# Pcdh19 (Protocadherin-19) in Mus musculus [Q80TF3]

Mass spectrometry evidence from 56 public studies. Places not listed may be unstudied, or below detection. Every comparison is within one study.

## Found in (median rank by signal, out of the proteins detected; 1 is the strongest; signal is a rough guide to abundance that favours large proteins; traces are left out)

cerebrospinal fluid: rank 1200 of 1900 (1 study)
dentate gyrus: rank 2200 of 4700 (1 study)
cortical neurons: rank 2900 of 7300 (2 studies, 1800 to 4100)
hippocampus: rank 2800 of 6600 (9 studies, middle half 2700 to 3800)
cerebral cortex: rank 3200 of 6600 (5 studies, 2400 to 4300)
NIH-3T3 cells: rank 3200 of 6200 (2 studies, 3000 to 3300)
cultured hippocampal neurons: rank 2700 of 4400 (1 study)
striatum: rank 3600 of 7800 (3 studies, 3400 to 5500)
anterior presomitic mesoderm: rank 3600 of 7500 (1 study)
thalamus: rank 3900 of 8800 (1 study)
hippocampal neurons: rank 3900 of 7300 (2 studies, 3400 to 4300)
embryonic fibroblasts: rank 3800 of 6500 (7 studies, 2100 to 5900)
somites: rank 4100 of 7500 (1 study)
brain: rank 4100 of 6900 (11 studies, middle half 3700 to 4600)
prefrontal cortex: rank 3900 of 6400 (1 study)
liver: rank 5200 of 11000 (1 study)
kidney: rank 5200 of 11000 (1 study)
hypothalamus: rank 4500 of 7100 (3 studies, 2600 to 4600)
posterior presomitic mesoderm: rank 4600 of 7400 (1 study)
primary neurons: rank 5800 of 9200 (1 study)

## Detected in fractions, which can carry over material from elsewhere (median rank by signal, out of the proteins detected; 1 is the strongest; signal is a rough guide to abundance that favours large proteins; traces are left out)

9091 pancreatic cancer cells, culture medium: rank 640 of 2700 (1 study)

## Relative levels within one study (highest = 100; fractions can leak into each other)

brain 100, kidney 52, liver 52
fractions of neural stem cells: nucleus 100, whole 45, cytosol 22
hippocampus 100, olfactory bulb 82, septum 63, frontal cortex 61, down to striatum 53

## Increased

trametinib plus nintedanib (3 days) vs untreated, in secreted proteins in concentrated culture supernatant of mouse 9091 pancreatic cancer cells: 2.2x (n=3)
trametinib plus nintedanib (7 days) vs untreated, in secreted proteins in concentrated culture supernatant of mouse 9091 pancreatic cancer cells: 2.4x (n=3)
Ctu1 knockout vs control, both DMSO, in mouse EPP2 pancreatic cancer cells with doxycycline-induced Cas9: 1.9x (n=5)
Elp3 knockout vs control, both DMSO, in mouse EPP2 pancreatic cancer cells with doxycycline-induced Cas9: 2x (n=5)
50 nM rapamycin (40 h) vs DMSO in control cells, in mouse EPP2 pancreatic cancer cells with doxycycline-induced Cas9: 1.6x (n=5)
Ctu1 knockout vs control, both with 50 nM rapamycin, in mouse EPP2 pancreatic cancer cells with doxycycline-induced Cas9: 1.7x (n=5); this study has 3 more such comparisons

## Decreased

4 weeks vs 1 week of age, in brain of C57BL/6J mice: 2.2x (n=9)
day 3 vs day 0 of reprogramming, CYLD-deficient, in mouse embryonic fibroblasts and early iPSC colonies during reprogramming with Yamanaka factors: quantified only in KO day 0 (n=3)

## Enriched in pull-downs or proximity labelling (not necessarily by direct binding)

PSD95 intrabody-TurboID vs control TurboID, wild-type mice, 1 month, in biotinylated proteins captured from hippocampal CA1 pyramidal neurons of mice: 2.7x (n=4)
PSD95 intrabody-TurboID vs control TurboID, AppNL-G-F mice, 1 month, in biotinylated proteins captured from hippocampal CA1 pyramidal neurons of mice: 2.5x (n=4)
PSD95 intrabody-TurboID vs control TurboID, wild-type mice, 6 months, in biotinylated proteins captured from hippocampal CA1 pyramidal neurons of mice: 3.2x (n=4)
PSD95 intrabody-TurboID vs control TurboID, AppNL-G-F mice, 6 months, in biotinylated proteins captured from hippocampal CA1 pyramidal neurons of mice: 2.6x (n=4); this study has 2 more such comparisons
anti-IgLON5 antibody-induced IgLON5 cluster proximity labeling vs control IgG labeling, in primary hippocampal neurons from wild-type neonatal mice cultured to DIV12, biotinylated by antibody-guided proximity labeling: 3.4x (n=4)

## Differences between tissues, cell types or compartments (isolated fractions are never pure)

cerebellum vs frontal cortex, in Mus musculus: quantified only in Frontal cortex (n=8)
kidney vs brain, in Mus musculus: 2x lower (n=2)
liver vs brain, in Mus musculus: 1.9x lower (n=2)
nucleus vs whole cell input, in mouse neural stem cells: 2.1x higher (n=4)
nucleus vs cytosol, in mouse neural stem cells: 4x higher (n=4)
somites vs anterior PSM at timepoint 2, in Mus musculus: 2.9x lower (n=4)

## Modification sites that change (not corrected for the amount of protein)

S1134 phosphorylation (Q80TF3): high KCl (56 mM, 5 min) vs low KCl (5.6 mM, 5 min), in cultured hippocampal neurons from mouse embryos (DIV21): 1.9x lower (n=4)
S1134 phosphorylation (Q80TF3): pilocarpine-induced status epilepticus vs mock treatment, both 4 h after, diazepam given to both, in hippocampus of adult male C57BL/6N mice: 1.4x lower (n=4)
S1134 phosphorylation (Q80TF3): pilocarpine-induced status epilepticus vs mock treatment, both 24 h after, diazepam given to both, in hippocampus of adult male C57BL/6N mice: 1.6x lower (n=4)
S1134 phosphorylation (Q80TF3): full-length Fgfr2 overexpression vs GFP, in mouse NMuMG mammary epithelial cells stably expressing the indicated construct: 2.8x higher (n=4)
S1134 phosphorylation (Q80TF3): Fgfr2 lacking exon 18 overexpression vs GFP, in mouse NMuMG mammary epithelial cells stably expressing the indicated construct: 5.7x higher (n=4)
S1134 phosphorylation (Q80TF3): Fgfr2 lacking exon 18 vs full-length Fgfr2, in mouse NMuMG mammary epithelial cells stably expressing the indicated construct: 1.8x higher (n=4)
S1134 phosphorylation (Q80TF3): Fgfr2 lacking exon 18 fused to Bicc1 vs full-length Fgfr2 fused to Bicc1, in mouse NMuMG mammary epithelial cells stably expressing the indicated construct: 1.8x higher (n=3)
S894 phosphorylation (Q80TF3): high KCl (56 mM, 5 min) vs low KCl (5.6 mM, 5 min), in cultured hippocampal neurons from mouse embryos (DIV21): 1.6x lower (n=4)
S903 phosphorylation (Q80TF3): day 3 vs day 1 after plating, wild-type Erk1, in mouse NIH3T3 cell clones stably expressing human Erk1: 4x lower (n=3)
S903 phosphorylation (Q80TF3): BVD-523 vs no inhibitor, wild-type Erk1, day 3, in mouse NIH3T3 cell clones stably expressing human Erk1: 5.3x higher (n=3)
S917 phosphorylation (Q80TF3): pilocarpine-induced status epilepticus vs mock treatment, both 24 h after, diazepam given to both, in hippocampus of adult male C57BL/6N mice: 1.9x higher (n=4)
S983 phosphorylation (Q80TF3): Fgfr2 lacking exon 18 overexpression vs GFP, in mouse NMuMG mammary epithelial cells stably expressing the indicated construct: 3.7x higher (n=4)
S983 phosphorylation (Q80TF3): Fgfr2 lacking exon 18 vs full-length Fgfr2, in mouse NMuMG mammary epithelial cells stably expressing the indicated construct: 1.9x higher (n=4)
S983 phosphorylation (Q80TF3): Fgfr2 lacking exon 18 fused to Bicc1 vs full-length Fgfr2 fused to Bicc1, in mouse NMuMG mammary epithelial cells stably expressing the indicated construct: 2.7x higher (n=3)